Title: Proteome of Klebsiella pneumoniae strain AJ055 after 2 h in RPMI 1640 medium (1 to 281 of 1691)

A clinical Klebsiella pneumoniae isolate was grown overnight in Luria broth, then resuspended in RPMI 1640 medium for 2 h at 37 °C with shaking. Whole-cell lysates were analysed by label-free SWATH mass spectrometry. This is the reference condition against which serum-exposed cells were compared.

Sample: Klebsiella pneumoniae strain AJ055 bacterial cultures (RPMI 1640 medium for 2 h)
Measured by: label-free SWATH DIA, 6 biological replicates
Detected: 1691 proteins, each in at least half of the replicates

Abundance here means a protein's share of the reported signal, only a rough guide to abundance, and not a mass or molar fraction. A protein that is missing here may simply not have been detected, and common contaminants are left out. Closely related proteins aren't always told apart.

DNA protection during starvation protein (dps): 2.1%; formate C-acetyltransferase (pflB): 2%; Chaperonin GroEL (groEL): 1.8%; catalase HPII (katE): 1.8%; CsbD family protein (KPK_5242): 1.7%; Autonomous glycyl radical cofactor (grcA): 1.7%; class I fructose-bisphosphate aldolase (fbaB): 1.4%; Phosphoglycerate kinase (pgk): 1.3%; alcohol dehydrogenase AdhP (KPK_2503): 1.2%; transaldolase (talA): 1%; Enolase (eno): 1%.
DNA-binding protein HU-alpha (hupA): 1%; heat shock survival AAA family ATPase ClpK (clpB): 1%; bifunctional acetaldehyde-CoA/alcohol dehydrogenase (adhE): 0.98%; elongation factor G (fusA_1): 0.87%; glyceraldehyde-3-phosphate dehydrogenase (gapA): 0.83%; ATP synthase subunit beta (atpD): 0.8%; DUF1471 domain-containing protein (KPK_4095): 0.8%; ATP synthase subunit alpha (atpA): 0.74%; SDR family oxidoreductase (KPK_2514): 0.72%; DUF883 domain-containing protein (KPK_1126): 0.72%; ferritin-like domain-containing protein (KPK_3341): 0.71%.
aconitate hydratase AcnA (acnA): 0.7%; NAD-dependent succinate-semialdehyde dehydrogenase (KPK_4850): 0.68%; PTS glucose transporter subunit IIA (crr): 0.67%; amino acid ABC transporter substrate-binding protein (gltI): 0.64%; porin OmpA (ompA): 0.6%; Elongation factor Ts (tsf): 0.58%; Large ribosomal subunit protein uL6 (rplF): 0.56%; NADP-dependent succinate-semialdehyde dehydrogenase I (gabD): 0.53%; molecular chaperone OsmY (osmY): 0.53%; acetate--CoA ligase (acsA): 0.5%; Co-chaperonin GroES (groES): 0.49%.
Large ribosomal subunit protein bL9 (rplI): 0.49%; Small ribosomal subunit protein uS4 (rpsD): 0.48%; peroxiredoxin (KPK_4331): 0.48%; pyruvate dehydrogenase (acetyl-transferring), homodimeric type (aceE): 0.48%; ferritin-like domain-containing protein (KPK_3340): 0.48%; Trigger factor (tig): 0.48%; Large ribosomal subunit protein uL1 (rplA): 0.47%; Large ribosomal subunit protein uL2 (rplB): 0.47%; class II fructose-bisphosphate aldolase (fbaA): 0.47%; transketolase (tktB): 0.47%; Chaperone protein DnaK (dnaK): 0.46%.
Malate dehydrogenase (mdh): 0.45%; Large ribosomal subunit protein uL15 (rplO): 0.44%; Large ribosomal subunit protein uL3 (rplC): 0.43%; ubiquinone-dependent pyruvate dehydrogenase (poxB): 0.42%; DNA-directed RNA polymerase subunit beta' (rpoC): 0.42%; Succinate--CoA ligase [ADP-forming] subunit beta (sucC): 0.42%; 2,5-didehydrogluconate reductase DkgA (dkgA): 0.42%; Small heat shock protein IbpB (ibpB): 0.42%; Large ribosomal subunit protein uL10 (rplJ): 0.4%; Small ribosomal subunit protein uS10 (rpsJ): 0.4%; DNA-directed RNA polymerase subunit beta (rpoB): 0.4%.
oligopeptide ABC transporter substrate-binding protein OppA (oppA): 0.39%; indolepyruvate decarboxylase (ipdC): 0.39%; 2-oxoglutarate dehydrogenase complex dihydrolipoyllysine-residue succinyltransferase (sucB): 0.38%; 30S ribosomal protein S5 (rpsE): 0.38%; dihydrolipoyl dehydrogenase (lpdA): 0.38%; pyruvate kinase PykF (pykF): 0.35%; Large ribosomal subunit protein bL12 (rplL): 0.35%; Ketol-acid reductoisomerase (NADP(+)) (ilvC): 0.34%; phosphate acetyltransferase (pta): 0.34%; 30S ribosomal protein S1 (rpsA): 0.34%; pyruvate dehydrogenase complex dihydrolipoyllysine-residue acetyltransferase (aceF): 0.33%.
transaldolase (talB): 0.32%; Large ribosomal subunit protein bL17 (rplQ): 0.32%; 2-oxoglutarate dehydrogenase E1 component (sucA): 0.31%; Small ribosomal subunit protein uS3 (rpsC): 0.3%; Large ribosomal subunit protein uL5 (rplE): 0.3%; Small ribosomal subunit protein uS7 (rpsG): 0.3%; serine endoprotease DegP (degP): 0.3%; Large ribosomal subunit protein uL4 (rplD): 0.29%; Small ribosomal subunit protein uS8 (rpsH): 0.28%; Hydroxyacylglutathione hydrolase (gloB): 0.28%; NAD(P)H dehydrogenase (quinone) (KPK_3530): 0.27%.
Serine hydroxymethyltransferase (glyA): 0.27%; DNA-directed RNA polymerase subunit alpha (rpoA): 0.27%; NADP-dependent isocitrate dehydrogenase (icd): 0.26%; succinate dehydrogenase flavoprotein subunit (sdhA): 0.26%; catalase/peroxidase HPI (katG): 0.26%; energy-dependent translational throttle protein EttA (ettA): 0.26%; bacterioferritin (bfr): 0.26%; outer membrane lipoprotein SlyB (slyB): 0.26%; ABC transporter substrate-binding protein (dppA): 0.26%; Large ribosomal subunit protein uL16 (rplP): 0.26%; superoxide dismutase (sodB): 0.25%.
Phosphopentomutase (deoB): 0.25%; alpha,alpha-trehalase (treA): 0.25%; S-ribosylhomocysteine lyase (luxS): 0.25%; phosphoenolpyruvate-protein phosphotransferase PtsI (ptsI): 0.25%; succinate--CoA ligase subunit alpha (sucD): 0.24%; triose-phosphate isomerase (tpiA): 0.24%; Large ribosomal subunit protein uL11 (rplK): 0.23%; universal stress protein G (KPK_3784): 0.23%; Large ribosomal subunit protein uL18 (rplR): 0.22%; DNA-binding transcriptional regulator H-NS (hns): 0.22%; Large ribosomal subunit protein uL24 (rplX): 0.22%.
DUF883 domain-containing protein (KPK_0585): 0.22%; Polyribonucleotide nucleotidyltransferase (pnp): 0.22%; phosphoenolpyruvate synthase (ppsA): 0.22%; beta-ketoacyl-ACP synthase I (fabB): 0.22%; ribose-phosphate pyrophosphokinase (prs): 0.21%; Small ribosomal subunit protein uS9 (rpsI): 0.21%; diol dehydratase reactivase subunit alpha (pduG): 0.2%; thiol peroxidase (tpx): 0.2%; Large ribosomal subunit protein uL22 (rplV): 0.2%; osmotically-inducible lipoprotein OsmE (osmE): 0.2%; citrate (Si)-synthase (gltA): 0.19%.
Small ribosomal subunit protein bS6 (rpsF): 0.19%; elongation factor Tu (tuf_1): 0.19%; 2-iminobutanoate/2-iminopropanoate deaminase (KPK_5013): 0.19%; ABC transporter substrate-binding protein (KPK_2243): 0.19%; Small ribosomal subunit protein bS21 (rpsU): 0.18%; Integration host factor subunit alpha (ihfA): 0.18%; septum site-determining protein MinD (minD): 0.18%; acetate kinase (ackA): 0.18%; ADP-L-glycero-D-manno-heptose-6-epimerase (hldD): 0.18%; type 1 glutamine amidotransferase (KPK_0561): 0.17%; Uracil phosphoribosyltransferase (upp): 0.17%.
DNA-binding protein HU-beta (hupB): 0.17%; alanine--tRNA ligase (alaS): 0.17%; cation-transporting P-type ATPase (KPK_3783): 0.17%; trifunctional transcriptional regulator/proline dehydrogenase/L-glutamate gamma-semialdehyde dehydrogenase (putA): 0.17%; Small ribosomal subunit protein uS2 (rpsB): 0.17%; 2,3-bisphosphoglycerate-dependent phosphoglycerate mutase (gpmA): 0.17%; aspartate aminotransferase family protein (astC): 0.16%; ATP synthase subunit b (atpF): 0.16%; alpha-D-glucose phosphate-specific phosphoglucomutase (pgm): 0.16%; cobalt-precorrin-7 (C(5))-methyltransferase (cbiE): 0.16%; molecular chaperone Skp (skp): 0.16%.
cysteine synthase A (cysK): 0.16%; Small ribosomal subunit protein bS20 (rpsT): 0.16%; 5-carboxymethyl-2-hydroxymuconate semialdehyde dehydrogenase (hpaE): 0.16%; carbamoyl-phosphate synthase large subunit (carB): 0.16%; lipoprotein (KPK_4265): 0.16%; molecular chaperone HtpG (htpG): 0.16%; class II fumarate hydratase (fumC): 0.16%; endopeptidase La (lon): 0.16%; inorganic diphosphatase (ppa): 0.16%; manganese catalase family protein (KPK_3339): 0.16%; alkyl hydroperoxide reductase subunit C (ahpC): 0.16%.
NADP-dependent phosphogluconate dehydrogenase (gnd): 0.15%; aspartate ammonia-lyase (aspA): 0.15%; NADP-dependent oxidoreductase (KPK_2439): 0.15%; nitrate reductase subunit alpha (narG): 0.15%; Glucose-6-phosphate isomerase (pgi): 0.15%; PTS mannose transporter subunit IIAB (manX): 0.15%; Large ribosomal subunit protein uL30 (rpmD): 0.15%; UPF0325 protein KPK_4555 (KPK_4555): 0.15%; cytosol nonspecific dipeptidase (pepD): 0.15%; thioredoxin TrxA (trx): 0.15%; oxidative stress defense protein (KPK_0748): 0.15%.
NAD(P)H-dependent oxidoreductase (KPK_5559): 0.14%; alpha,alpha-trehalose-phosphate synthase (otsA): 0.14%; pyruvate kinase (pykA): 0.14%; Small ribosomal subunit protein bS16 (rpsP): 0.14%; Glycine--tRNA ligase beta subunit (glyS): 0.14%; 6-phosphofructokinase II (fruK): 0.14%; C-lysozyme inhibitor (KPK_3991): 0.14%; serine-type D-Ala-D-Ala carboxypeptidase (dacC): 0.14%; multidrug efflux RND transporter periplasmic adaptor subunit AcrA (acrA): 0.14%; alpha/beta hydrolase (KPK_1737): 0.13%; UTP--glucose-1-phosphate uridylyltransferase GalU (galU): 0.13%.
cell division protein FtsZ (ftsZ): 0.13%; transcription termination/antitermination protein NusA (nusA): 0.13%; bifunctional aconitate hydratase 2/2-methylisocitrate dehydratase (acnB): 0.13%; ATP-dependent 6-phosphofructokinase (pfkA): 0.13%; transcription termination factor Rho (rho): 0.13%; FtsH protease activity modulator HflK (hflK): 0.13%; Large ribosomal subunit protein bL28 (rpmB): 0.13%; Small ribosomal subunit protein uS19 (rpsS): 0.13%; CTP synthase (pyrG): 0.12%; Large ribosomal subunit protein uL13 (rplM): 0.12%; universal stress protein UspF (uspF): 0.12%.
6,7-dimethyl-8-ribityllumazine synthase (ribH): 0.12%; acetyl-CoA carboxylase biotin carboxylase subunit (accC): 0.12%; aspartate/tyrosine/aromatic aminotransferase (aspC): 0.12%; PrkA family serine protein kinase (KPK_3251): 0.12%; NADH-quinone oxidoreductase subunit C/D (nuoC): 0.12%; enoyl-ACP reductase FabI (fabI): 0.12%; universal stress protein UspA (uspA): 0.12%; 4-aminobutyrate--2-oxoglutarate transaminase (gabT): 0.12%; succinylglutamate-semialdehyde dehydrogenase (astD): 0.12%; asparagine--tRNA ligase (asnS): 0.12%; Serine--tRNA ligase (serS): 0.12%.
Large ribosomal subunit protein bL21 (rplU): 0.12%; two-component system response regulator ArcA (arcA): 0.12%; phosphatase PAP2 family protein (KPK_3238): 0.12%; malate synthase A (aceB): 0.12%; ATP-dependent zinc metalloprotease FtsH (hflB): 0.11%; Tol-Pal system protein TolB (tolB): 0.11%; ribonuclease E (rne): 0.11%; ATP synthase gamma chain (atpG): 0.11%; NADH-quinone oxidoreductase subunit NuoG (nuoG): 0.11%; Agmatinase (speB): 0.11%; Threonine--tRNA ligase (thrS): 0.11%.
Small ribosomal subunit protein bS18 (rpsR): 0.11%; Translation initiation factor IF-2 (infB): 0.11%; NADP-dependent oxaloacetate-decarboxylating malate dehydrogenase (maeB): 0.11%; glycine C-acetyltransferase (kbl): 0.11%; 3-oxoacyl-ACP reductase FabG (fabG): 0.11%; succinate dehydrogenase iron-sulfur subunit (sdhB): 0.11%; phenylacetic acid degradation protein PaaY (paaY): 0.11%; ATP-dependent protease ATPase subunit HslU (hslU): 0.11%; Glycerol kinase (glpK): 0.1%; phosphocarrier protein Hpr (pstH): 0.1%; Glucosamine-6-phosphate deaminase (nagB): 0.1%.
protease modulator HflC (hflC): 0.1%; Hsp20 family protein (KPK_2791): 0.1%; bifunctional glucose-1-phosphatase/inositol phosphatase (agp): 0.1%; SDR family NAD(P)-dependent oxidoreductase (KPK_1151): 0.1%; IMP dehydrogenase (guaB): 0.1%; peptidylprolyl isomerase B (ppiB): 0.1%; GMP synthase [glutamine-hydrolyzing] (guaA): 0.1%; lipoprotein (KPK_3665): 0.1%; Nucleotide-binding protein KPK_4305 (KPK_4305): 0.1%; AsmA family protein (KPK_0232): 0.1%; ribosome-associated translation inhibitor RaiA (KPK_1202): 0.098%.
phosphoribosylformylglycinamidine synthase (purL): 0.098%; glutamate--ammonia ligase (glnA): 0.098%; uridine phosphorylase (udp): 0.098%; Nucleoside diphosphate kinase (ndk): 0.097%; serine protease inhibitor ecotin (eco): 0.097%; Aspartate--tRNA ligase (aspS): 0.097%; phenylalanine--tRNA ligase subunit beta (pheT): 0.097%; Large ribosomal subunit protein bL19 (rplS): 0.097%; fumarate reductase (quinol) flavoprotein subunit (frdA): 0.096%; glucose-6-phosphate dehydrogenase (zwf): 0.095%; ATP-independent periplasmic protein-refolding chaperone (spy): 0.095%.
Large ribosomal subunit protein bL25 (rplY): 0.095%; galactose/glucose ABC transporter substrate-binding protein MglB (mglB): 0.095%; phosphoenolpyruvate carboxykinase (ATP) (pckA): 0.094%; ABC transporter substrate-binding protein (KPK_5043): 0.093%; YgdI/YgdR family lipoprotein (KPK_0957): 0.093%; valine--tRNA ligase (valS): 0.092%; Small ribosomal subunit protein uS12 (rpsL): 0.091%; aldehyde dehydrogenase family protein (feaB): 0.091%; Acetyl-coenzyme A carboxylase carboxyl transferase subunit alpha (accA): 0.091%; peptidylprolyl isomerase (ppiD): 0.089%; Purine nucleoside phosphorylase DeoD-type (deoD): 0.089%.
GalU regulator GalF (galF): 0.089%; nitrate reductase subunit beta (narH): 0.088%; sn-glycerol-3-phosphate ABC transporter substrate-binding protein UgpB (ugpB): 0.088%; ATP synthase subunit delta (atpH): 0.088%; glutathione-dependent disulfide-bond oxidoreductase (KPK_0699): 0.088%; 2-dehydro-3-deoxyphosphooctonate aldolase (kdsA): 0.088%; threonine synthase (thrC): 0.088%; transketolase (tktA_1): 0.087%; cAMP-activated global transcriptional regulator CRP (crp): 0.086%; 6-phosphogluconolactonase (pgl): 0.086%; Glucose-1-phosphate adenylyltransferase (glgC): 0.086%.
Glu/Leu/Phe/Val dehydrogenase (KPK_2969): 0.086%; Adenylosuccinate synthetase (purA): 0.086%; glutathione ABC transporter substrate-binding protein GsiB (gsiB): 0.086%; glucose-1-phosphate thymidylyltransferase (rfbA): 0.085%; superoxide dismutase (sodA): 0.085%; thioredoxin-dependent thiol peroxidase (KPK_1322): 0.085%; extracellular solute-binding protein (KPK_2424): 0.082%; autoinducer 2 ABC transporter substrate-binding protein LsrB (lsrB): 0.082%; Chromosome partition protein MukB (mukB): 0.082%; LOG family protein (KPK_0984): 0.081%; Probable cytosol aminopeptidase (pepA): 0.08%.
Large ribosomal subunit protein uL29 (rpmC): 0.08%; glycogen phosphorylase (glgP): 0.08%; Leucine--tRNA ligase (leuS): 0.08%; glycerophosphodiester phosphodiesterase (glpQ): 0.079%; FKBP-type peptidyl-prolyl cis-trans isomerase (fkpA): 0.079%; CoA-binding protein (KPK_3575): 0.079%; Grx4 family monothiol glutaredoxin (KPK_2356): 0.079%; ribonuclease R (rnr): 0.079%; 3-hydroxy-5-phosphonooxypentane-2,4-dione thiolase (lsrF): 0.079%; cold shock-like protein CspC (cspC): 0.078%; glutathione peroxidase (btuE): 0.078%.
Adenylate kinase (adk): 0.078%; transcription elongation factor GreA (greA): 0.077%; cytochrome bd-I ubiquinol oxidase subunit CydA (cydA): 0.077%; L-threonine 3-dehydrogenase (tdh): 0.076%; OsmC family peroxiredoxin (osmC): 0.076%; aldehyde dehydrogenase (olgA): 0.076%.

The iron-binding protein Dps, pyruvate formate-lyase and GrcA, GroEL and catalase HPII lead the list, alongside glycolytic enzymes and ribosomal proteins. The heat-shock ATPase ClpK is also among the most abundant proteins.